== Putative oxidoreductase YtkK (ytkK) in Bacillus subtilis ==

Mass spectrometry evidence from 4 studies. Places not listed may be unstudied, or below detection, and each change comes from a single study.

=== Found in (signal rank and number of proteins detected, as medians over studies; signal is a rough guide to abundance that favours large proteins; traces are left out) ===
* spores	rank 970 of 1800 (1 study)
* pellicle biofilm	rank 1600 of 2500 (1 study)

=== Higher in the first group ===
* 3% ethanol (60 min) vs untreated [Bacillus subtilis PY79 wild-type cells]: 12-fold (n=3)
* 3% ethanol (60 min) vs untreated, in stressosome deletion strain [Bacillus subtilis PY79 cells with clean deletion of rsbRA-rsbS and all other stressosome components]: 9.4-fold (n=3)
* 3% ethanol (60 min) vs untreated, in rsbRA/rsbS stop-codon strain [Bacillus subtilis PY79 cells with stop codons in rsbRA and rsbS and deletion of other stressosome components]: 8.3-fold (n=3)
* 60 min at 54 °C vs before heat shock, ymcA deletion [Bacillus subtilis cultures grown in LB medium at 37 °C]: 2-fold (n=3)